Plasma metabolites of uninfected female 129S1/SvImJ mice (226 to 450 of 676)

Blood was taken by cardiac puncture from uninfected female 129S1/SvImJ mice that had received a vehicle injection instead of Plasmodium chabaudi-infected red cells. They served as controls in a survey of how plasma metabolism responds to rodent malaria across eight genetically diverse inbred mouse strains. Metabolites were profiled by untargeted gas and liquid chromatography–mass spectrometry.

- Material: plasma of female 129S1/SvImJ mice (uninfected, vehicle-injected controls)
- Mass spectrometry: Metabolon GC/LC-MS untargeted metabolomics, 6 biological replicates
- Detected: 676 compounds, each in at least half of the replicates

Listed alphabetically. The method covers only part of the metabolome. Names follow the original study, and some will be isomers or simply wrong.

- DG 16:1_18:2 or DG 16:0_18:3 (tentative)
- DG 16:1_20:4 (tentative)
- DG 18:0/20:4 (tentative)
- DG 18:0_18:2 (tentative)
- DG 18:1_18:1 (tentative)
- DG 18:1_18:2
- DG 18:1_20:4 (tentative)
- DG 18:2_18:2 (tentative)
- DG 18:2_18:3 (tentative)
- DG 18:2_20:4 (tentative)
- DG 18:2_22:6 (tentative)
- DHA
- Dihydrobiopterin
- Dihydrocaffeic acid sulfate
- Dihydroferulic acid	found in 4 of 6
- Dihydroferulic acid sulfate	found in 4 of 6
- Dihydroorotic acid
- Dimethyl sulfone
- Dimethylglycine
- Docosanedioic acid
- Dodecanedioic acid
- Dopamine 3-O-sulfate	found in 4 of 6
- Ectoine	found in 3 of 6
- Eicosanedioic acid
- EPA
- Equol glucuronide
- Equol sulfate
- Ergothioneine
- Erythritol
- Erythronic acid (tentative)
- Ethylmalonic acid
- FA 10:0
- FA 10:1 (tentative)
- FA 11:1
- FA 12:0
- FA 12:1	found in 4 of 6
- FA 12:2 (tentative)
- FA 14:1
- FA 14:2 (tentative)
- FA 16:1;DC (tentative)
- FA 16:2
- FA 17:0
- FA 17:1
- FA 18:3
- FA 19:0
- FA 19:1
- FA 20:0
- FA 20:1
- FA 20:2
- FA 20:3
- FA 22:1
- FA 22:2
- FA 22:3	found in 3 of 6
- FA 22:4
- FA 22:5
- FA 24:6
- FA 6:0
- FA 7:1;DC (tentative)	found in 5 of 6
- FA 8:0
- FAD
- Ferulic acid
- Ferulic acid 4-sulfate
- Fructose	found in 4 of 6
- Fumaric acid
- Galactonic acid
- gamma-Glutamyl-epsilon-lysine	found in 4 of 6
- gamma-Glutamylalanine	found in 5 of 6
- gamma-Glutamylcitrulline (tentative)
- gamma-Glutamylglutamic acid
- gamma-Glutamylglutamine
- gamma-Glutamylglycine
- gamma-Glutamylhistidine
- gamma-Glutamylisoleucine (tentative)
- gamma-Glutamylleucine
- gamma-Glutamyllysine
- gamma-Glutamylmethionine
- gamma-Glutamylphenylalanine
- gamma-Glutamylthreonine
- gamma-Glutamyltryptophan
- gamma-Glutamyltyrosine
- gamma-Glutamylvaline
- gamma-Tocopherol or beta-Tocopherol
- Genistein
- Genistein glucuronide (tentative)
- Genistein sulfate (tentative)
- Gentisic acid	found in 5 of 6
- Gluconic acid
- Glucose
- Glucuronic acid
- Glutamic acid
- Glutamine
- Glutaric acid
- Glutathione disulfide
- Glyceric acid
- Glycerol
- Glycerol 3-phosphate
- Glycerophosphocholine
- Glycerophosphoethanolamine
- Glycerophosphoglycerol
- Glycine
- Glycitein sulfate
- Glycolic acid	found in 5 of 6
- Guaiacol sulfate	found in 4 of 6
- Guanidoacetic acid
- Gulonic acid (tentative)
- Heme
- Hercynine (tentative)
- Hexadecanedioic acid
- Hexanoylglycine
- HexCer 18:1;O2/16:0
- HexCer 18:1;O2/18:0
- HexCer 18:1;O2/24:1 (tentative)
- HexCer 38:1;O2 (tentative)
- HexCer 41:2;O2 (tentative)	found in 5 of 6
- Histamine
- Histidine
- Homoarginine
- Homocitrulline
- Homostachydrine (tentative)
- Homovanillic acid sulfate	found in 5 of 6
- Hydroquinone sulfate	found in 5 of 6
- Hydroxyasparagine (tentative)	found in 4 of 6
- Hypotaurine
- Imidazoleacetic acid
- Imidazolelactic acid
- Imidazolepropionic acid	found in 3 of 6
- Iminodiacetic acid
- IMP	found in 5 of 6
- Indole-3-carboxaldehyde
- Indole-3-carboxylic acid
- Indoleacetic acid
- Indoleacetylcarnitine (tentative)
- Indoleacetylglycine
- Indoleacrylic acid
- Indolelactic acid
- Indolepropionic acid
- Indolepropionylglycine	found in 3 of 6
- Indoxyl sulfate
- Inosine
- Isocaproylglycine
- Isocitric lactone
- Isoleucine
- Isovaleric acid
- Isovalerylglycine
- Kynurenic acid
- Kynurenine
- Lactic acid
- Leucine
- Linoleic acid
- Linoleoyl ethanolamide
- LPC 16:0
- LPC 16:0 (tentative)
- LPC 16:1 (tentative)
- LPC 18:0
- LPC 18:1
- LPC 18:2
- LPC 18:3 (tentative)
- LPC 20:4 (tentative)
- LPC 24:0
- LPC P-16:0 (tentative)
- LPE 16:0
- LPE 18:0
- LPE 18:0 (tentative)
- LPE 18:1
- LPE 18:2 (tentative)
- LPE 20:4 (tentative)
- LPE P-16:0 (tentative)
- LPE P-18:0 (tentative)
- LPE P-18:1 (tentative)
- LPG 16:0 (tentative)	found in 5 of 6
- LPG 18:1 (tentative)	found in 3 of 6
- LPG 18:2 (tentative)
- LPI 16:0	found in 5 of 6
- LPI 18:0
- LPI 18:1	found in 5 of 6
- LPI 18:2 (tentative)
- LPI 20:4 (tentative)
- Lysine
- Malic acid
- Malonic acid
- Mannitol or Sorbitol
- Mannose
- Methionine
- Methionine sulfone
- Methionine sulfoxide
- Methyl glucopyranoside
- Methyl indole-3-acetate	found in 5 of 6
- Methylmalonic acid	found in 5 of 6
- Methylsuccinic acid
- MG 14:0	found in 3 of 6
- MG 16:0	found in 5 of 6
- MG 16:1 (tentative)
- MG 17:1 (tentative)	found in 4 of 6
- MG 18:1
- MG 18:2
- MG 18:3
- MG 20:2
- MG 20:2 (tentative)	found in 5 of 6
- MG 20:3
- MG 20:4
- MG 22:6	found in 5 of 6
- myo-Inositol	found in 5 of 6
- Myristic acid
- N,N,N-Trimethyl-5-aminovaleric acid
- N,N,N-Trimethyl-alanylproline betaine
- N-Acetyl-1-methylhistidine (tentative)
- N-Acetyl-2-aminooctanoic acid (tentative)
- N-Acetyl-3-methylhistidine (tentative)
- N-Acetyl-beta-alanine
- N-Acetylalanine
- N-Acetylarginine	found in 5 of 6
- N-Acetylasparagine
- N-Acetylaspartic acid
- N-Acetylaspartylglutamic acid
- N-Acetylcitrulline
- N-Acetylglutamic acid
- N-Acetylglutamine
- N-Acetylglycine	found in 4 of 6
- N-Acetylhistidine
- N-Acetylhomocitrulline
- N-Acetylisoleucine
- N-Acetylisoputreanine (tentative)
- N-Acetylkynurenine
- N-Acetylleucine
- N-Acetylmethionine